# RPL10 (Large ribosomal subunit protein uL16), Oryctolagus cuniculus

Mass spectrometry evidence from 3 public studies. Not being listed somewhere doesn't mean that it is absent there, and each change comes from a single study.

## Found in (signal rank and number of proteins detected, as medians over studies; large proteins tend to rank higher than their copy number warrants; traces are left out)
- liver (Oryctolagus cuniculus with Rabbit haemorrhagic disease virus)  rank 690 of 1200 (1 study)
- heart left ventricle  rank 1500 of 4300 (1 study)

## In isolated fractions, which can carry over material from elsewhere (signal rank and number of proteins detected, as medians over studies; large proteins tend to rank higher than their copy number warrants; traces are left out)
- brain, extracellular vesicles  rank 420 of 1600 (1 study)